Title: Metabolites in human UMRC-2 renal carcinoma cells expressing a control fluorescent protein

UMRC-2 is a human clear cell renal cell carcinoma line that lacks functional pVHL. These cells carry a lentiviral construct expressing blue fluorescent protein, a control for cells overexpressing the aspartate and glutamate transporter SLC1A1 (EAAT3). They were grown in DMEM with fetal bovine serum, and metabolites were extracted in cold 80% methanol for targeted HILIC tandem mass spectrometry.

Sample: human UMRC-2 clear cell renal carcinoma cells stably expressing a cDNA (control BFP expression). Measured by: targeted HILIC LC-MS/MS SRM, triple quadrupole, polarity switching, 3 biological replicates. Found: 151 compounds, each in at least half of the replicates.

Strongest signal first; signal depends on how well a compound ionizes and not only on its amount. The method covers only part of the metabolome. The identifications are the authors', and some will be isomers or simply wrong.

rank	metabolite
1	Phosphorylcholine
2	Glycerophosphocholine
3	Betaine
4	Glutamic acid
5	Leucine or Isoleucine
6	CAR 2:0
7	Carnitine
8	Glutathione
9	Pipecolic acid
10	Glutamine
11	Taurine
12	Malic acid
13	Aspartic acid
14	Creatine
15	Methylmalonic acid
16	Phenylalanine
17	Threonine
18	Histidine
19	Succinic acid
20	Citric acid or Isocitric acid
21	Alanine
22	NAD+
23	Lactic acid
24	2-Aminooctanoic acid
25	Sarcosine
26	Pyridoxine
27	Serine
28	ATP
29	Nicotinamide
30	2-Oxoisovaleric acid
31	Tyrosine
32	Pantothenic acid
33	Citric acid
34	Maleic acid
35	Spermine
36	Methionine
37	Arginine
38	UTP
39	Fructose 1,6-bisphosphate
40	Fumaric acid
41	Glutathione disulfide
42	Hydroxyproline
43	AMP
44	Hexose phosphate
45	Tryptophan
46	Adenine
47	Spermidine
48	Valine
49	S-Methylcysteine
50	3-Phosphoglyceric acid
51	Thiamine
52	Putrescine
53	ADP
54	Gluconic acid
55	Phenylpropiolic acid
56	Lysine
57	Carbamoylaspartic acid
58	UDP
59	Citraconic acid
60	Allantoic acid
61	N-Acetylspermine
62	Glucosamine
63	6-Phosphogluconic acid
64	Argininosuccinic acid
65	N-Acetylalanine
66	Dihydroxyacetone phosphate
67	Glyceraldehyde 3-phosphate
68	NADP+
69	Adenosine
70	CMP
71	Homocysteine
72	Pyroglutamic acid
73	Asparagine
74	2-Isopropylmalic acid
75	Citramalic acid
76	S-Adenosylhomocysteine
77	Aconitic acid
78	IMP
79	Betaine aldehyde
80	Ribose phosphate
81	GMP
82	UDP-glucose
83	Phosphoenolpyruvic acid
84	Cystathionine
85	2,3-Dihydroxybenzoic acid
86	Creatinine
87	dAMP
88	Biotin
89	Urea
90	Acetoacetic acid
91	Oxaloacetic acid
92	Sedoheptulose 1,7-bisphosphate
93	Deoxyribose phosphate
94	Fructose 6-phosphate
95	Phosphoserine
96	2-Deoxyglucose 6-phosphate
97	2-Oxobutanoic acid
98	N-Acetylglucosamine 1-phosphate
99	Glucose 6-phosphate
100	Hydroxyphenylpyruvic acid
101	UDP-N-acetylglucosamine
102	dTTP
103	N-Acetylglutamic acid
104	Kynurenic acid
105	Guanidoacetic acid
106	Methionine sulfoxide
107	Glucose 1-phosphate
108	Isocitric acid
109	IDP
110	4-Hydroxybenzoic acid
111	Cytosine
112	NADH
113	Glucosamine 6-phosphate
114	N-Carbamoylaspartic acid
115	Phenyllactic acid
116	N-Acetylglutamine
117	Xanthine
118	Thiamine pyrophosphate
119	4-Aminobenzoic acid
120	2-Oxohexanoic acid
121	Indole
122	Xanthurenic acid
123	UDP-glucuronic acid
124	Cytidine
125	1,3-Bisphosphoglyceric acid
126	Homoserine
127	dTMP
128	6-Phosphogluconolactone
129	dCTP
130	Cholesterol sulfate
131	Erythrose 4-phosphate
132	Trehalose or Sucrose
133	Glucaric acid
134	Acetylphosphate
135	Nicotinic acid
136	dATP
137	FAD
138	dCMP
139	N-Acetylspermidine
140	GTP
141	Cholesterol
142	2-Dehydrogluconic acid
143	O-Acetylserine
144	Hydroxyphenylacetic acid
145	Geranyl pyrophosphate
146	Allantoin
147	Cysteine
148	Guanine
149	5-Methyltetrahydrofolic acid
150	Indoleacrylic acid
151	Ornithine

Phosphorylcholine and glycerophosphocholine give the strongest signals, followed by betaine, glutamate, leucine/isoleucine, acetylcarnitine, carnitine and glutathione. Glutamate and aspartate, the substrates of SLC1A1, are both readily detected. Intensities in a targeted assay reflect ionization efficiency as well as amount.